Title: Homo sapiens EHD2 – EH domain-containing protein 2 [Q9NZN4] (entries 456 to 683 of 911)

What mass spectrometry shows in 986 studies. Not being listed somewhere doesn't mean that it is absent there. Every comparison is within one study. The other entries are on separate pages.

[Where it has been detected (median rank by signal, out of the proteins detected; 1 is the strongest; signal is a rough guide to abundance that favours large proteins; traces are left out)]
  KURAMOCHI cells	no. 2000 of 5100 (1 study)
  H1792 cells	no. 1500 of 2900 (1 study)
  RD cells (Homo sapiens with Enterovirus A71)	no. 1400 of 2600 (1 study)
  occipital cortex	no. 1800 of 3800 (1 study)
  CA1 region of hippocampus	no. 2100 of 5300 (1 study)
  CFPAC-1 cells	no. 1300 of 2100 (1 study)
  786-O cells	no. 1400 of 2200 (1 study)
  cerebellum	no. 1800 of 3700 (4 studies, 1600 to 1800)
  glioblastoma tumor	no. 1700 of 3100 (1 study)
  U2OS cells	no. 2500 of 6700 (9 studies, middle half 2000 to 3300)
  OE33 cells	no. 2000 of 4600 (2 studies, 1800 to 2200)
  adipose tissue mast cells	no. 1700 of 3000 (1 study)
  gastric cancer cell lines	no. 2700 of 7500 (1 study)
  NUGC cells	no. 1500 of 2200 (1 study)
  teratoma	no. 1800 of 3400 (1 study)
  entorhinal cortex	no. 2200 of 4800 (1 study)
  Calu-3 cells	no. 2700 of 7400 (2 studies, 1900 to 3600)
  prefrontal cortex	no. 2900 of 8500 (1 study)
  HSC-6 cells	no. 1800 of 3200 (1 study)
  Huh7 cells	no. 2700 of 7200 (5 studies, 790 to 5800)
  parietal cortex	no. 1900 of 3700 (1 study)
  H1299 cells	no. 2800 of 7500 (2 studies, 1600 to 3900)
  bronchoalveolar lavage fluid	no. 2200 of 4600 (1 study)
  SK-BR-3 cells	no. 2400 of 5600 (1 study)
  granulosa cells	no. 2200 of 4600 (3 studies, 1500 to 2900)
  white matter	no. 1900 of 3600 (3 studies, 640 to 2200)
  RH36 cells	no. 2100 of 4300 (1 study)
  substantia nigra	no. 2400 of 5200 (1 study)
  iPSC-derived cardioids	no. 2200 of 4600 (1 study)
  hippocampus	no. 2100 of 4200 (3 studies, 1900 to 2600)
  HT-1080 cells	no. 2300 of 5000 (5 studies, 1700 to 3100)
  colon goblet cells	no. 2700 of 6800 (1 study)
  A375R cells	no. 2500 of 5600 (1 study)
  HCC1937 cells	no. 2100 of 4100 (1 study)
  Purkinje cells	no. 1900 of 3400 (1 study)
  KBM-7 cells	no. 2900 of 7500 (1 study)
  colon cancer cells	no. 2700 of 6100 (1 study)
  SNU-C5 cells (Homo sapiens with Escherichia coli)	no. 3300 of 9100 (1 study)
  MD55A3 cells	no. 3000 of 7700 (1 study)
  MCF7 cells	no. 2700 of 5900 (5 studies, 1000 to 5800)
  middle temporal gyrus	no. 2000 of 3200 (1 study)
  temporal cortex	no. 2400 of 4800 (2 studies, 2100 to 2700)
  motor cortex	no. 1900 of 3000 (1 study)
  sensorimotor cortex	no. 2000 of 3200 (1 study)
  SNU-C5 cells	no. 3300 of 8000 (1 study)
  pancreatic duct-like organoids	no. 2300 of 3900 (1 study)
  ACHN cells	no. 2200 of 3400 (1 study)
  ERα-CALUX cells	no. 2500 of 4700 (1 study)
  Hep3B2.1-7 cells	no. 3000 of 6600 (1 study)
  frontal cortex	no. 2300 of 3900 (4 studies, 2100 to 2500)
  UT-7 cells	no. 2900 of 5900 (1 study)
  H460 cells	no. 3100 of 6500 (1 study)
  iPSC-derived retinal pigment epithelium	no. 3300 of 7600 (1 study)
  K562 cells	no. 3100 of 6500 (16 studies, middle half 3100 to 3400)
  jejunal enterocytes	no. 3100 of 6200 (1 study)
  Jurkat cells	no. 3500 of 8000 (2 studies, 3300 to 3800)
  pheochromocytoma cells	no. 2400 of 3600 (1 study)
  MIA PaCa-2 cells	no. 3100 of 6100 (7 studies, 570 to 3400)
  AsPC-1 cells	no. 2600 of 4000 (1 study)
  pluripotent stem cells	no. 3100 of 5600 (1 study)
  Caco-2 cells	no. 3500 of 7100 (2 studies, 2400 to 4500)
  dentate gyrus	no. 2900 of 4900 (1 study)
  blastocyst	no. 3200 of 5800 (1 study)
  MUTZ-3 cells	no. 2800 of 4200 (1 study)
  DLD-1 cells	no. 4200 of 9300 (2 studies, 1900 to 6500)
  AGS cells	no. 3100 of 5300 (3 studies, 3100 to 4500)
  iPSC-derived macrophages	no. 4100 of 9100 (1 study)
  HMy2.C1R cells	no. 3800 of 7700 (1 study)
  SW480 cells	no. 3700 of 7200 (2 studies, 3300 to 4200)
  embryonic stem cells	no. 4300 of 9300 (2 studies, 2700 to 6000)
  anterior lens capsule	no. 3400 of 5500 (1 study)
  TEX cells	no. 3800 of 6800 (1 study)
  Huh7 xenograft tumor (Homo sapiens with Mus musculus)	no. 3000 of 4400 (1 study)
  Caco-2 cells (Homo sapiens with Severe acute respiratory syndrome coronavirus 2)	no. 3700 of 6300 (2 studies, 2800 to 4500)
  MDA-MB-468 cells	no. 4200 of 8200 (2 studies, 2600 to 5800)
  lymphoma cell lines	no. 4400 of 9100 (1 study)
  midbrain organoids	no. 3700 of 6300 (1 study)
  kidney tubules	no. 3300 of 5000 (1 study)
  SK-MEL-28 cells	no. 5000 of 11000 (1 study)
  LS180 cells	no. 5100 of 11000 (1 study)
  EBC-1 cells	no. 4200 of 7100 (1 study)
  HEK293 cells	no. 4500 of 7700 (6 studies, 1600 to 7100)
  choroid plexus organoids	no. 4000 of 6300 (1 study)
  KM12SM cells	no. 4200 of 6700 (1 study)
  mobilized peripheral blood CD34+ cells	no. 4700 of 8300 (1 study)
  RKO cells	no. 4400 of 7300 (3 studies, 2400 to 5100)
  induced hepatocytes	no. 4000 of 5900 (1 study)
  iPSC-derived cardiomyocytes	no. 4200 of 6500 (3 studies, 1600 to 6800)
  differentiated neural progenitor cells	no. 4000 of 5900 (1 study)
  MOLT-4 cells	no. 4100 of 6100 (1 study)
  SK-MEL-2 cells	no. 4800 of 8000 (1 study)
  induced pluripotent stem cells	no. 4700 of 7800 (7 studies, 2300 to 5800)
  embryoid bodies	no. 5400 of 9500 (1 study)
  OV231 cells	no. 4700 of 7200 (1 study)
  cultured cancer cells	no. 5100 of 8300 (1 study)
  jejunal enteroids	no. 4700 of 6700 (1 study)
  SW1463 cells	no. 5500 of 8600 (1 study)
  D283 Med cells	no. 5900 of 9600 (1 study)
  trophectoderm-like cells	no. 5700 of 8600 (1 study)
  HEK293T cells	no. 6000 of 9600 (3 studies, 5600 to 6600)

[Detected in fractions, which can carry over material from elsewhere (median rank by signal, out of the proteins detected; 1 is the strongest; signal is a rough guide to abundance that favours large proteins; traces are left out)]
  HIPEC cells, extracellular vesicles	no. 12 of 2200 (1 study)
  breast adipose tissue, extracellular vesicles	no. 16 of 2300 (1 study)
  HIPEC cells, extracellular vesicles (Homo sapiens with Human betaherpesvirus 5)	no. 20 of 2300 (1 study)
  fibroblasts, organelles (Homo sapiens with Murine respirovirus)	no. 53 of 6700 (1 study)
  lung, extracellular vesicles	no. 32 of 1800 (1 study)
  fibroblasts, organelles	no. 62 of 6700 (1 study)
  cerebral cortex, microvessels	no. 81 of 6100 (1 study)
  brain microvessels, microvessels	no. 48 of 1600 (1 study)
  myoblasts, membranes	no. 71 of 3000 (1 study)
  trophectoderm stem cells, extracellular vesicles	no. 66 of 2300 (1 study)
  fibroblasts, nucleus	no. 110 of 6600 (1 study)
  lung, soluble fraction	no. 70 of 2300 (1 study)
  fibroblasts, nucleus (Homo sapiens with Murine respirovirus)	no. 120 of 6600 (1 study)
  adipocytes, extracellular vesicles	no. 50 of 920 (1 study)
  IMR-90 cells, soluble fraction	no. 150 of 7100 (1 study)
  foreskin fibroblasts, cytoplasm	no. 140 of 5900 (1 study)
  aorta, anion exchange late peak	no. 65 of 1200 (1 study)
  skin, cellular extract	no. 76 of 1500 (1 study)
  stromal vascular fraction, extracellular vesicles	no. 42 of 390 (1 study)
  appendix, lysosome-enriched fraction	no. 120 of 2100 (1 study)
  omentum, extracellular matrix	no. 68 of 730 (1 study)
  aorta, whole extract	no. 94 of 1200 (1 study)
  aorta, anion exchange early peak	no. 96 of 1200 (1 study)
  vascular smooth muscle cells, extracellular vesicles	no. 140 of 2300 (2 studies)
  engineered vascular tissue, ECM-enriched extract (guanidine)	no. 280 of 7800 (1 study)
  virions (Human betaherpesvirus 5 with Homo sapiens)	no. 150 of 2300 (2 studies, 43 to 260)
  placenta, extracellular matrix	no. 110 of 1100 (1 study)
  stomach, ultrafiltrate below 10 kDa	no. 140 of 1700 (1 study)
  iPSC-derived astrocytes, extracellular vesicles	no. 210 of 3600 (1 study)
  fibroblasts, mitochondria-enriched membranes	no. 190 of 3100 (1 study)
  aorta, heparin cation exchange peak	no. 160 of 1900 (1 study)
  engineered vascular tissue, soluble extract	no. 330 of 8100 (1 study)
  BJ fibroblasts, protein aggregates	no. 140 of 1500 (1 study)
  pancreatic stellate cells, cell surface	no. 160 of 1800 (1 study)
  placental mesenchymal stromal cells, extracellular vesicles	no. 110 of 880 (1 study)
  carotid atherosclerotic plaque, extracellular vesicles	no. 120 of 980 (2 studies, 100 to 140)
  fibroblasts, mitochondria	no. 190 of 2300 (1 study)
  MRC-5 cells, membranes	no. 210 of 2800 (1 study)
  lung, extracellular matrix	no. 72 of 320 (1 study)
  fibroblasts, virions (human cytomegalovirus with Homo sapiens)	no. 83 of 400 (1 study)
  IMR-90 cells, lysosomes	no. 150 of 1300 (1 study)
  iPSC-derived astrocytes, extracellular vesicles (Homo sapiens with JC polyomavirus)	no. 260 of 3600 (1 study)
  cardiac progenitor cells, extracellular vesicles	no. 140 of 1100 (1 study)
  MRC-5 cells, extracellular vesicles	no. 140 of 860 (2 studies, 120 to 160)
  adipocytes, mitochondria	no. 220 of 2000 (1 study)
  lung, insoluble fraction	no. 190 of 1400 (1 study)
  nasal epithelial cells, mucus	no. 330 of 4000 (1 study)
  PANC-1 cells, extracellular vesicles	no. 270 of 2500 (1 study)
  IMR-90 cells, insoluble fraction	no. 470 of 7300 (1 study)
  HepaRG cells, culture medium	no. 140 of 640 (1 study)
  bronchial epithelial cells, mucus	no. 360 of 4000 (1 study)
  glioblastoma cells, mitochondria-associated membranes	no. 510 of 7500 (1 study)
  BEAS-2B cells, nucleus	no. 360 of 3600 (1 study)
  aortic valve, extracellular vesicles	no. 180 of 900 (1 study)
  fibroblasts, cytosol	no. 480 of 6100 (1 study)
  MDA-MB-231 cells, extracellular vesicles	no. 250 of 1600 (4 studies, 55 to 560)
  MDA-MB-231 cells, sheddome supernatant	no. 290 of 2100 (1 study)
  A549 cells, early endosomes (Homo sapiens with Influenza A virus)	no. 570 of 7400 (1 study)
  MCF10A cells, extracellular vesicles	no. 300 of 2100 (1 study)
  fibroblasts, cytosol (Homo sapiens with Murine respirovirus)	no. 520 of 5900 (1 study)
  endothelial cells, soluble fraction	no. 160 of 530 (1 study)
  lung fibroblasts, extracellular matrix	no. 200 of 850 (1 study)
  trophectoderm stem cells, nanovesicles	no. 320 of 2100 (1 study)
  glioma cells, extracellular vesicles	no. 220 of 980 (1 study)
  endothelial cells, extracellular vesicles	no. 240 of 1100 (1 study)
  HUVEC, extracellular matrix deposit	no. 300 of 1700 (1 study)
  MDA-MB-231 cells, nucleus	no. 490 of 4600 (1 study)
  MDA-MB-231 cells, mitochondria	no. 340 of 2100 (1 study)
  SiHa cells, cytoplasm	no. 360 of 2200 (1 study)
  foreskin fibroblasts, nucleus	no. 520 of 4500 (1 study)
  BxPC-3 cells, culture medium	no. 400 of 2600 (1 study)
  T47D cells, mitochondria	no. 370 of 2100 (1 study)
  SHEP21N cells, membranes	no. 480 of 3200 (1 study)
  ASC52telo cells, extracellular vesicles	no. 520 of 3700 (1 study)
  stem cells from human exfoliated deciduous teeth, culture medium	no. 400 of 2100 (1 study)
  umbilical vein endothelial cells, mitochondria (Homo sapiens with Acinetobacter baumannii)	no. 440 of 2600 (1 study)
  BxPC-3 cells, extracellular vesicles (Homo sapiens with Rattus norvegicus)	no. 270 of 960 (1 study)
  pancreatic stellate cells, culture medium	no. 400 of 2100 (1 study)
  OVCAR-8 cells, cell surface	no. 320 of 1300 (1 study)
  iPSC-derived cardiac fibroblast matrix, decellularized extracellular matrix	no. 680 of 5700 (1 study)
  brain microvascular endothelial cells, extracellular vesicles	no. 360 of 1500 (3 studies, 260 to 450)
  K562 cells, lysosomal insoluble fraction	no. 560 of 3600 (1 study)
  A549 cells, late endosomes (Homo sapiens with Influenza A virus)	no. 860 of 7200 (1 study)
  angular gyrus, sarkosyl-insoluble fraction	no. 880 of 7500 (1 study)
  breast fibroblasts, extracellular vesicles	no. 440 of 1900 (1 study)
  ascites, extracellular vesicles	no. 500 of 2400 (2 studies, 470 to 530)
  HT-29 cells, extracellular vesicles	no. 510 of 2300 (1 study)
  dental pulp stem cells, culture medium	no. 530 of 2300 (1 study)
  myotubes, culture medium	no. 570 of 2500 (1 study)
  glioblastoma cells, culture medium	no. 560 of 2400 (1 study)
  DOK cells, migrasomes	no. 560 of 2300 (1 study)
  amniotic fluid, extracellular vesicles	no. 700 of 3400 (1 study)
  bone marrow mesenchymal stromal cells, culture medium	no. 540 of 1900 (1 study)
  AC16 cells, extracellular vesicles	no. 560 of 2000 (1 study)
  RPE1 cells, DNA-protein cross-links	no. 660 of 2200 (1 study)
  MDA-MB-231 cells, culture medium	no. 760 of 3000 (1 study)
  neuroblastoma xenograft, plasma membrane	no. 940 of 4400 (1 study)
  RPE1 cells, chromatin	no. 1000 of 4600 (1 study)
  pancreatic ductal adenocarcinoma cells, secretome	no. 830 of 3100 (1 study)
  angular gyrus, Sarkosyl-soluble fraction	no. 1000 of 4000 (1 study)
  HCT116 cells, nucleus	no. 1100 of 4700 (1 study)
  liver, microsomes	no. 1000 of 3800 (1 study)
  BEAS-2B cells, cytoplasm	no. 1100 of 3800 (1 study)
  brain white matter, myelin	no. 1300 of 4600 (1 study)

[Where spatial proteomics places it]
  cytoplasm	MRC-5 cells, fibroblasts

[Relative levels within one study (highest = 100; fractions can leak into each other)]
  kidney cancer cell lines 100, thyroid cancer cells 89, central nervous system cancer cell lines 53, upper aerodigestive tract cancer cell lines 41, down to endometrium cancer cell lines 8
  BT-549 cells 100, HCC1954 cells 32, HCC1937 cells 27, HCC70 cells 25, down to MCF7 cells 13
  HCC1143 cells 100, MDA-MB-157 cells 54, HCC38 cells 46, SUM149PT cells 26, down to MCF7 cells 13
  BT-549 cells 100, MDA-MB-231 cells 45, HCC1937 cells 36, MDA-MB-453 cells 17, down to HCC2157 cells 15
  liver sinusoidal endothelial cells 100, hepatic stellate cells 57, Kupffer cells 6, hepatocytes 1
  foreskin fibroblasts 100, induced pluripotent stem cells 4, embryoid bodies 4
  HT-29 cells 100, induced pluripotent stem cells 42, RKO cells 41
  foreskin fibroblasts 100, embryoid bodies 15, embryonic stem cells 15
  foreskin fibroblasts 100, embryoid bodies 18, embryonic stem cells 16
  ECRF24 cells 100, A-498 cells 73, Caki-1 cells 41, Caki-2 cells 28, down to ACHN cells 6
  SET-2 cells 100, UT-7 cells 18, HEL92.1.7 cells 6, MM6 cells 5, down to MOLM-13 cells 1
  RPMI-8402 cells 100, MOLT-3 cells 41, MOLT-4 cells 38, BE-13 cells 31, down to COG-LL-394h cells 1
  KYSE-270 cells 100, SU.86.86 cells 1
  foreskin fibroblasts 100, 2102Ep cells 8
  HFE cells 100, NUGC cells 44, MKN cells 15
  HUVEC 100, iPSC-derived endothelial cells 49, induced pluripotent stem cells 1
  fractions of trophectoderm stem cells: extracellular vesicles 100, nanovesicles 12, whole 9
  CAL-33 cells 100, SK-N-AS cells 11, Jurkat cells 7, HEK293T cells 4
  adipocytes 100, white adipose tissue 38, stromal vascular fraction 15
  RPE1 cells 100, HCT116 cells 31, U2OS cells 24, HEK293T cells 11
  SNU-387 cells 100, HLF cells 88, HLE cells 67, PH5CH hepatocytes 23, down to HepG2 cells 1
  NCI-H1975 cells 100, BLM cells 69, LPS141 cells 44, NCI-H2030 cells 42, down to MCF7 cells 1
  cancer-associated fibroblasts culture medium 100, pancreatic cancer cell lines culture medium 37, lung cancer cell lines culture medium 35, colorectal cancer cell lines culture medium 33